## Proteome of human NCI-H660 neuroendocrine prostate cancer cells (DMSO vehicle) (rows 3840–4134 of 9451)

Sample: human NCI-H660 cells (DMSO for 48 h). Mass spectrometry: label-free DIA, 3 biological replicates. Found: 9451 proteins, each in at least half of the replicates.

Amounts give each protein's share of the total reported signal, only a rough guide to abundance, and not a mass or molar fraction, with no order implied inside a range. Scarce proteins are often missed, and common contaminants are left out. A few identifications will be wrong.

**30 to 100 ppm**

- AARSD1
- AASS
- ABHD6
- ABRAXAS2
- ACAD11
- ACBD5
- ACTR1B
- ADGRG2
- AKT1
- AKTIP
- ANAPC5
- ANKFY1
- ANKHD1
- ANKS1A
- AP4S1
- APOBEC3C
- ARFIP2
- ARIH1
- ARIH2
- ARK2N
- ARMC8
- ASL
- ATM
- ATP8B1
- BTN2A1
- CABLES1
- CCDC137
- CCN1
- CCNA2
- CCNK
- CDC16
- CDCA7L
- CDK5RAP2
- CEBPB
- CENPF
- CENPL
- CEP41
- CERS4
- CFL2
- CHCHD1
- CHD7
- CHMP1A
- CHP1
- CHRAC1
- CIAO2A
- CIAPIN1
- CLP1
- CLTB
- COMMD2
- COPS7B
- CUX1
- DCPS
- DDX60
- DDX60L
- DENND6A
- DHRS13
- ECHDC1
- EDC3
- EDEM3
- EHD4
- EIF4G3
- ENPP1
- ENPP5
- FAM83F
- FBXL6
- FPGS
- FRYL
- GBF1
- GCC1
- GHITM
- GLYATL3
- GOPC
- GPATCH11
- HCFC2
- HELZ
- IAH1
- INTS10
- INTS13
- INTS7
- KDM5A
- KEAP1
- KIFC3
- LEO1
- LIMD1
- LIN7A
- LIPA
- LOXL2
- LPCAT3
- LSM1
- LYAR
- MBD3
- MCOLN3
- MCRIP1
- MEAK7
- MICU1
- MINDY3
- MIOS
- MON1B
- MRPL30
- MSL2
- MTARC2
- MTCL2
- MTMR1
- MVP
- NDOR1
- NKRF
- NOC4L
- NOL6
- NOL7
- NOVA2
- NRAS
- NSL1
- NUDT2
- NUMB
- P4HTM
- PAX9
- PEA15
- PFKM
- PGBD5
- PHPT1
- PIK3CB
- POM121C
- PPP3R1
- PPP6R1
- PROX1
- PRUNE1
- PRXL2B
- PWWP2A
- RABGEF1
- RALYL
- RAP2B
- RB1CC1
- RBM7
- RCOR3
- RET
- RHOB
- RNF113A
- RNF214
- RTKN
- RTN1
- RTN4IP1
- RUNX1
- SBF1
- SEC14L2
- SEZ6
- SFSWAP
- SHPK
- SIK3
- SIRT1
- SLC12A9
- SLC4A7
- SMARCAD1
- SORBS3
- STEEP1
- STK11IP
- SULT1C2
- SUPT4H1
- SUV39H1
- SVIL
- SYDE2
- TAPT1
- TEAD1
- THADA
- THEM4
- TLE1
- TMEM106B
- TMEM161A
- TOMM34
- TOR1AIP2
- TRAPPC10
- TRAPPC13
- TRIM24
- TRMT1
- TUBGCP3
- TUBGCP4
- TXNDC16
- UBE2A
- UBE2H
- UBE2R2
- UBXN4
- UEVLD
- UHRF2
- USP19
- UTRN
- VARS2
- VEZF1
- VPS13A
- VPS26C
- VPS36
- WASL
- WDR33
- WDR43
- WDR55
- WDR62
- XPO4
- XPR1
- YLPM1
- ZFP91
- ZFX
- ZNF260
- ZNF346
- ZNF362
- ZNF574
- ZNF791
- ZYX

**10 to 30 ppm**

- ADPGK
- ALKBH4
- ARHGEF40
- ASAP1
- ATP13A3
- BCKDK
- BSPRY
- CD2BP2
- CEP55
- CFDP1
- CHAF1B
- CHD6
- CHEK1
- CKAP4
- CLASP2
- CLN3
- CLTA
- COQ10A
- COX7A2L
- CRELD2
- CRIPT
- CRK
- CTDP1
- CZIB
- DEGS1
- DERL2
- EMSY
- EPM2A
- ERAP1
- ESF1
- EXOSC7
- FAM20B
- FAR1
- FRMD3
- FUCA1
- GCFC2
- GOLPH3L
- GSE1
- H6PD
- HMBS
- HMG20A
- IL17C
- IPO13
- ITPK1
- LRRC41
- LRRFIP1
- MAGED1
- MAN1A2
- MAP2K4
- MAPT
- MEMO1
- MIDEAS
- MIS12
- MRPS15
- MTHFS
- NAA10
- NARF
- NCEH1
- NCR3LG1
- NDC1
- PARP10
- PCDHA4
- PGM2
- POLR1B
- PPP1R9B
- PSMG2
- PTPN9
- RAB3IP
- RRAS2
- SCOC
- SH3BP4
- SIN3B
- SLAIN2
- SLC12A4
- SMC5
- SNAP25
- SNAP29
- SNX12
- SRGAP2
- SWAP70
- TC2N
- TCEAL5/TCEAL3
- TRAPPC12
- TRMT2A
- TUT1
- UNC13B
- UPF3B
- YME1L1
- ZBTB7A
- ZNF428